Title: Homo sapiens MYH10 (Myosin-10) [P35580] (entries 1 to 247 of 1235)

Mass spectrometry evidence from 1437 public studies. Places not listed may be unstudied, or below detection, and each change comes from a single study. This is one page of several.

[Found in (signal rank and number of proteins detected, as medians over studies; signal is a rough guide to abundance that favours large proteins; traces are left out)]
- stem cell-derived cerebral organoids [no. 2 of 5600 (1 study)]
- iPSC-derived neural cells [no. 6 of 8300 (1 study)]
- hepatic stellate cells [no. 6 of 6400 (1 study)]
- cortex-derived Silk-Ovarioids [no. 2 of 580 (1 study)]
- medulla-derived Silk-Ovarioids [no. 3 of 580 (1 study)]
- valve interstitial cells [no. 13 of 7600 (1 study)]
- iPSC-derived neuronal cells [no. 14 of 7600 (1 study)]
- iPSC-derived cardioids [no. 11 of 4600 (1 study)]
- embryoid bodies [no. 14 of 7200 (1 study)]
- premotor cortex [no. 11 of 3700 (1 study)]
- iPSC-derived cardiac cells [no. 17 of 6800 (1 study)]
- iPS cells [no. 12 of 3400 (5 studies, 3 to 76)]
- lentoid bodies [no. 20 of 8700 (1 study)]
- fibroblasts (Homo sapiens with Human betaherpesvirus 5) [no. 18 of 6900 (1 study)]
- retinal pigment epithelium [no. 19 of 7100 (1 study)]
- coronary artery [no. 8 of 880 (1 study)]
- infrarenal aorta [no. 15 of 2300 (1 study)]
- HFFF-TERT fibroblasts (Homo sapiens with Human betaherpesvirus 5) [no. 26 of 7000 (2 studies, 22 to 30)]
- renal proximal tubular epithelial cells [no. 31 of 7500 (1 study)]
- renal proximal tubular epithelial cells (Homo sapiens with BK polyomavirus) [no. 31 of 7500 (1 study)]
- iPSC-derived retinal pigment epithelium [no. 34 of 7600 (1 study)]
- MEL202 R625G-DEG cells [no. 37 of 7900 (1 study)]
- Huh7 cells (Homo sapiens with MERS coronavirus) [no. 37 of 6900 (1 study)]
- Hep3B2.1-7 cells [no. 38 of 6600 (1 study)]
- trophoblast stem cells [no. 31 of 4400 (1 study)]
- coronary artery smooth muscle cells [no. 28 of 3600 (2 studies, 21 to 36)]
- RC-K8 cells [no. 42 of 7800 (1 study)]
- HFFF2 cells [no. 40 of 6700 (1 study)]
- kidney tubular epithelial cells [no. 47 of 9200 (1 study)]
- urothelial cells (Homo sapiens with BK polyomavirus) [no. 44 of 7500 (1 study)]
- urothelial cells [no. 44 of 7500 (1 study)]
- appendix [no. 23 of 2000 (1 study)]
- HFFF-TERT fibroblasts (Homo sapiens with human cytomegalovirus) [no. 39 of 5800 (1 study)]
- HK-2 cells (Homo sapiens with Severe acute respiratory syndrome coronavirus 2) [no. 34 of 4300 (1 study)]
- fibroblasts (Homo sapiens with Murine respirovirus) [no. 45 of 7300 (1 study)]
- differentiated neural progenitor cells [no. 42 of 5900 (1 study)]
- K029A cells [no. 45 of 6600 (1 study)]
- CHME3 cells [no. 35 of 3800 (1 study)]
- kidney tubulointerstitium [no. 47 of 6800 (1 study)]
- GSC456 glioblastoma stem cells [no. 48 of 7000 (1 study)]
- cortical organoids [no. 40 of 4800 (5 studies, 9 to 150)]
- UPMD2 cells [no. 33 of 3200 (1 study)]
- HFFF-TERT fibroblasts (Homo sapiens with Vaccinia virus) [no. 50 of 6900 (2 studies, 36 to 64)]
- ovarian clear cell carcinoma cells [no. 47 of 6100 (1 study)]
- iPSC-derived astrocytes (Homo sapiens with JC polyomavirus) [no. 53 of 7600 (1 study)]
- thoracic aorta [no. 51 of 6800 (1 study)]
- HFFF-TERT fibroblasts [no. 52 of 6900 (2 studies, 34 to 70)]
- SK-N-SH cells (Homo sapiens with Severe acute respiratory syndrome coronavirus 2) [no. 45 of 4600 (1 study)]
- TIG-3 cells [no. 55 of 6700 (1 study)]
- MD55A3 cells [no. 60 of 7700 (1 study)]
- naive pluripotent stem cells [no. 45 of 4300 (1 study)]
- iPSC-derived myoblasts [no. 53 of 5700 (1 study)]
- HFE145 cells [no. 35 of 2400 (1 study)]
- iPSC-derived podocytes [no. 42 of 3400 (1 study)]
- pancreatic duct-like organoids [no. 52 of 5200 (2 studies, 41 to 64)]
- fibroblasts (Homo sapiens with human cytomegalovirus) [no. 60 of 6600 (1 study)]
- NALM-6 cells [no. 68 of 8100 (1 study)]
- neural stem cell spheroids [no. 39 of 2600 (1 study)]
- brainstem organoids [no. 43 of 3000 (1 study)]
- osteosarcoma cells [no. 67 of 7100 (1 study)]
- HFFF2 cells (Homo sapiens with Human betaherpesvirus 5) [no. 66 of 6800 (1 study)]
- lung fibroblasts on scaffold [no. 16 of 390 (1 study)]
- pleura [no. 61 of 5500 (1 study)]
- astrocytes (Homo sapiens with Severe acute respiratory syndrome coronavirus 2) [no. 62 of 5600 (1 study)]
- SGBS preadipocytes [no. 43 of 2600 (1 study)]
- iris [no. 45 of 2800 (1 study)]
- stem cell-derived cardiomyocyte aggregates [no. 54 of 4000 (1 study)]
- BT-549 cells [no. 66 of 5900 (4 studies, 10 to 900)]
- Ewing sarcoma xenograft tumors (Homo sapiens with Mus musculus) [no. 66 of 5600 (1 study)]
- cerebral organoids [no. 65 of 5400 (9 studies, middle half 57 to 140)]
- MRC-5 cells (Homo sapiens with Simian adenovirus Y25 with Severe acute respiratory syndrome coronavirus 2) [no. 69 of 5900 (1 study)]
- carotid atherosclerotic plaque [no. 50 of 3000 (2 studies, 14 to 87)]
- C-28/I2 cells [no. 57 of 3800 (1 study)]
- midbrain organoids [no. 61 of 4400 (2 studies, 56 to 66)]
- placental villi [no. 53 of 3200 (1 study)]
- kidney cortex [no. 67 of 4600 (2 studies, 31 to 100)]
- placental villi (Homo sapiens with Zika virus) [no. 56 of 3200 (1 study)]
- pluripotent stem cell-derived neurons [no. 63 of 4100 (1 study)]
- endothelial cells [no. 65 of 4300 (1 study)]
- dermal microvascular endothelial cells [no. 81 of 6700 (2 studies, 25 to 140)]
- H9 embryonic stem cells [no. 67 of 4600 (1 study)]
- COR-L24 cells [no. 94 of 8500 (1 study)]
- HaCaT cells (Homo sapiens with Human alphaherpesvirus 1) [no. 78 of 5800 (1 study)]
- mesangial cells [no. 87 of 6800 (1 study)]
- podocytes [no. 55 of 2700 (2 studies, 26 to 84)]
- NB1 cells [no. 98 of 8300 (2 studies, 23 to 170)]
- MOLT-4 cells [no. 81 of 5600 (2 studies, 69 to 93)]
- Hs 578T cells [no. 82 of 5600 (2 studies, 76 to 89)]
- tumor [no. 87 of 6200 (1 study)]
- pancreatic neuroendocrine neoplasm [no. 93 of 7000 (1 study)]
- UPMM2 cells [no. 61 of 3000 (1 study)]
- synovial membrane [no. 95 of 7000 (1 study)]
- 451Lu cells [no. 73 of 4000 (1 study)]
- HLE-B3 cells [no. 79 of 4600 (1 study)]
- astrocytes (Homo sapiens with Human immunodeficiency virus 1 with Severe acute respiratory syndrome coronavirus 2) [no. 87 of 5600 (1 study)]
- SET-2 cells [no. 90 of 5900 (1 study)]
- SW480 and SW620 cells [no. 71 of 3700 (1 study)]
- femoral artery [no. 72 of 3600 (1 study)]
- LM2 cells [no. 100 of 7400 (1 study)]
- ARPE-19 cells [no. 98 of 6600 (2 studies, 57 to 140)]
- mitral valve [no. 54 of 1900 (2 studies, 38 to 71)]
- bone marrow-derived mesenchymal stromal cells [no. 33 of 650 (1 study)]
- UT-7 cells [no. 99 of 5900 (1 study)]
- head and neck squamous cell carcinoma tumor [no. 120 of 9200 (1 study)]
- KYSE-270 cells [no. 120 of 8300 (1 study)]
- Huh7 cells (Homo sapiens with SARS coronavirus) [no. 110 of 6500 (1 study)]
- craniopharyngioma [no. 81 of 3600 (1 study)]
- WM239A cells [no. 120 of 7200 (1 study)]
- A549-hACE2 cells [no. 110 of 6700 (1 study)]
- BJ fibroblasts [no. 69 of 2500 (1 study)]
- umbilical artery [no. 31 of 500 (1 study)]
- A549-hACE2 cells (Homo sapiens with Severe acute respiratory syndrome coronavirus 2) [no. 110 of 6700 (1 study)]
- cortical neurons [no. 65 of 2200 (1 study)]
- hippocampal graft (Homo sapiens with Mus musculus) [no. 120 of 7600 (1 study)]
- metastatic tumor [no. 65 of 2100 (1 study)]
- HepAD38 cells [no. 95 of 4400 (1 study)]
- cervical squamous cell carcinoma cells [no. 120 of 6300 (1 study)]
- RD cells (Homo sapiens with Enterovirus A71) [no. 74 of 2600 (1 study)]
- cultured breast cell line [no. 120 of 6900 (1 study)]
- iPSC-derived skeletal muscle cells [no. 52 of 1200 (1 study)]
- iPSC-derived cardiomyocytes [no. 100 of 4600 (8 studies, middle half 89 to 240)]
- liver sinusoidal endothelial cells [no. 130 of 6800 (1 study)]
- KURAMOCHI cells [no. 110 of 5100 (1 study)]
- left atrial appendage [no. 75 of 2200 (1 study)]
- chorionic villi [no. 55 of 1100 (2 studies, 31 to 79)]
- ovarian carcinoma [no. 110 of 4400 (1 study)]
- Huh7 cells (Homo sapiens with Severe acute respiratory syndrome coronavirus 2) [no. 130 of 5900 (2 studies, 100 to 160)]
- SK-N-BE(2) cells (Homo sapiens with Human alphaherpesvirus 3) [no. 130 of 5600 (1 study)]
- 293T cells (Homo sapiens with Severe acute respiratory syndrome coronavirus 2) [no. 150 of 7600 (1 study)]
- neural progenitor cells [no. 130 of 5700 (5 studies, 24 to 330)]
- testis [no. 110 of 3900 (2 studies, 62 to 160)]
- induced pluripotent stem cells [no. 150 of 7000 (20 studies, middle half 32 to 280)]
- Tig120 fibroblasts [no. 110 of 3500 (1 study)]
- HCCLM3 cells [no. 140 of 5800 (1 study)]
- proximal tubular epithelial cells [no. 150 of 6400 (1 study)]
- embryonic stem cells [no. 160 of 7100 (6 studies, 18 to 1400)]
- NCI-H1568 cells [no. 160 of 7200 (1 study)]
- lung tumor [no. 130 of 4700 (5 studies, 100 to 410)]
- KBM-7 cells [no. 170 of 7500 (1 study)]
- Expi293F cells [no. 110 of 3400 (1 study)]
- A673 cells [no. 150 of 5900 (2 studies, 93 to 210)]
- Flp-In T-REx 293 cells [no. 180 of 8300 (1 study)]
- HFF cells infected with parasites (Toxoplasma gondii with Homo sapiens) [no. 130 of 4000 (1 study)]
- SH-SY5Y cells [no. 170 of 7100 (16 studies, middle half 55 to 280)]
- 92-1 cells [no. 110 of 2900 (1 study)]
- mural thrombus [no. 84 of 1700 (1 study)]
- kidney organoids [no. 130 of 3800 (2 studies, 46 to 200)]
- pancreatic β-like cell spheroids [no. 99 of 2400 (1 study)]
- brain microvascular endothelial cells [no. 140 of 4900 (5 studies, 65 to 200)]
- pancreatic tumor stroma [no. 91 of 1900 (1 study)]
- NCI-H929 cells [no. 190 of 8500 (1 study)]
- TT cells [no. 190 of 8100 (1 study)]
- MRC-5 cells [no. 120 of 3500 (3 studies, 62 to 300)]
- dermal lymphatic endothelial cells [no. 150 of 4600 (1 study)]
- Mast97 cells [no. 210 of 8700 (1 study)]
- uterosacral ligament [no. 66 of 870 (1 study)]
- NT2-D1 cells [no. 160 of 4800 (1 study)]
- SNU-423 cells [no. 190 of 6600 (1 study)]
- T-ALL cells [no. 160 of 4800 (2 studies, 110 to 210)]
- low-grade serous ovarian cancer cells [no. 140 of 3400 (1 study)]
- T-REx-293 cells [no. 200 of 7100 (2 studies, 120 to 290)]
- 293T cells [no. 180 of 5400 (2 studies, 140 to 220)]
- SK-MEL-28 cells [no. 200 of 7000 (2 studies, 120 to 280)]
- adrenal gland [no. 190 of 6300 (3 studies, 89 to 620)]
- Patu-T cells [no. 130 of 2800 (1 study)]
- MKL-1 cells (Homo sapiens with Merkel cell polyomavirus) [no. 150 of 3900 (1 study)]
- ChiPS4 cells [no. 150 of 3900 (1 study)]
- MCF7 and T47D cells [no. 210 of 7400 (1 study)]
- pancreatic tumor [no. 180 of 5100 (4 studies, 100 to 200)]
- NT2 cells [no. 200 of 6100 (2 studies, 170 to 220)]
- iPSC-derived neurons [no. 210 of 6600 (5 studies, 52 to 450)]
- Purkinje cells [no. 150 of 3400 (1 study)]
- iPSC-derived astrocytes [no. 220 of 6800 (4 studies, 23 to 560)]
- iPSC-derived neural stem cells (Homo sapiens with Zika virus) [no. 100 of 1500 (1 study)]
- ovarian tumor [no. 220 of 7300 (3 studies, 170 to 880)]
- right atrium [no. 190 of 5200 (2 studies, 79 to 300)]
- KCNR cells [no. 250 of 8700 (1 study)]
- LNCaP-abl cells [no. 120 of 1900 (1 study)]
- menstrual blood-derived mesenchymal stem cells [no. 95 of 1300 (1 study)]
- cancer cell lines [no. 220 of 6900 (2 studies, 58 to 390)]
- induced neurons [no. 210 of 5900 (5 studies, 50 to 400)]
- medulloblastoma [no. 240 of 7700 (2 studies, 93 to 380)]
- lung [no. 140 of 2600 (9 studies, middle half 62 to 260)]
- UPMM3 cells [no. 160 of 3200 (1 study)]
- A549 cells (Homo sapiens with Human adenovirus C serotype 5) [no. 210 of 5600 (1 study)]
- LNCaP AI cells [no. 230 of 6700 (1 study)]
- adrenal medulla [no. 140 of 2400 (1 study)]
- urinary bladder [no. 160 of 3100 (2 studies, 56 to 260)]
- bone marrow reticulocytes [no. 120 of 1700 (1 study)]
- dermis [no. 140 of 2300 (3 studies, 120 to 140)]
- AC16 cells (Homo sapiens with Severe acute respiratory syndrome coronavirus 2) [no. 190 of 4400 (1 study)]
- dorsolateral prefrontal cortex [no. 150 of 2800 (1 study)]
- neural stem cells [no. 260 of 8400 (2 studies, 65 to 460)]
- meibomian gland carcinoma cells [no. 180 of 3800 (1 study)]
- HEL92.1.7 cells [no. 220 of 5800 (1 study)]
- alveolar type 2 epithelial cells [no. 150 of 2600 (1 study)]
- trophectoderm-like cells [no. 270 of 8600 (1 study)]
- WI-38 cells [no. 150 of 2500 (1 study)]
- telencephalic organoids [no. 230 of 5900 (1 study)]
- low-grade serous ovarian carcinoma cell lines [no. 220 of 5500 (1 study)]
- iPSC-derived neural stem cells (Homo sapiens with Dengue virus) [no. 120 of 1500 (1 study)]
- MAST109 cells [no. 280 of 8700 (1 study)]
- glomerulus [no. 120 of 1700 (4 studies, 33 to 380)]
- luminal progenitor cells [no. 230 of 5800 (1 study)]
- SU-DIPGXIII cells [no. 150 of 2600 (1 study)]
- neuroepithelial stem cells [no. 170 of 3200 (1 study)]
- LOUCY cells [no. 180 of 3600 (1 study)]
- iPSC-derived cortical neurons [no. 220 of 5500 (2 studies, 17 to 430)]
- teratoma [no. 180 of 3400 (1 study)]
- iPSC-derived neural stem cells [no. 120 of 1500 (1 study)]
- osteoblasts [no. 260 of 7100 (1 study)]
- RPMI 8226 cells [no. 120 of 1600 (1 study)]
- HSB-2 cells [no. 180 of 3300 (1 study)]
- tubulointerstitium [no. 110 of 1300 (1 study)]
- DKFZ-BT66 cells [no. 240 of 5700 (1 study)]
- paraganglioma [no. 190 of 3500 (1 study)]
- decidua [no. 140 of 1900 (1 study)]
- lymphoma cell lines [no. 310 of 9100 (1 study)]
- Panc-1 cells [no. 260 of 6200 (6 studies, 120 to 2300)]
- ALL-SIL cells [no. 190 of 3300 (1 study)]
- pericytes (Homo sapiens with Severe acute respiratory syndrome coronavirus 2) [no. 270 of 6500 (1 study)]
- prefrontal cortex [no. 230 of 5000 (2 studies, 38 to 430)]
- pericytes (Homo sapiens with Human immunodeficiency virus 1 with Severe acute respiratory syndrome coronavirus 2) [no. 270 of 6500 (1 study)]
- HPB-ALL cells [no. 190 of 3200 (1 study)]
- CD34+ hematopoietic stem/progenitor cells [no. 280 of 7000 (1 study)]
- iPSC-derived macrophages [no. 270 of 6400 (2 studies, 210 to 330)]
- HCA2 fibroblasts [no. 150 of 2000 (1 study)]
- urothelial tumoroids [no. 210 of 3800 (1 study)]
- CHLA-266 cells [no. 180 of 2700 (1 study)]
- kidney tubules [no. 240 of 5000 (1 study)]
- BT-474 cells [no. 260 of 5800 (4 studies, 150 to 490)]
- iPSC-derived endothelial cells [no. 290 of 6700 (1 study)]
- PEER cells [no. 210 of 3400 (1 study)]
- fibroblastic foci [no. 160 of 2000 (2 studies, 45 to 270)]
- cardiac fibroblasts [no. 200 of 3200 (2 studies)]
- PeTa cells [no. 220 of 3700 (1 study)]
- KARPAS-45 cells [no. 210 of 3400 (1 study)]
- dental pulp [no. 110 of 870 (1 study)]
- dermal fibroblasts [no. 280 of 5700 (9 studies, middle half 210 to 460)]
- arterial media [no. 96 of 670 (1 study)]
- hippocampus [no. 240 of 4100 (4 studies, 82 to 1600)]
- fibroblasts [no. 280 of 5700 (6 studies, 14 to 1200)]
- HFF-1 cells [no. 260 of 4700 (4 studies, 130 to 2400)]
- HEK293T cells (Homo sapiens with Human immunodeficiency virus 1) [no. 110 of 800 (1 study)]
- cancer-associated fibroblasts [no. 310 of 6700 (2 studies, 47 to 570)]
- THP-1 macrophages (Homo sapiens with Vaccinia virus) [no. 320 of 7200 (1 study)]
- pancreatic stroma [no. 170 of 2000 (1 study)]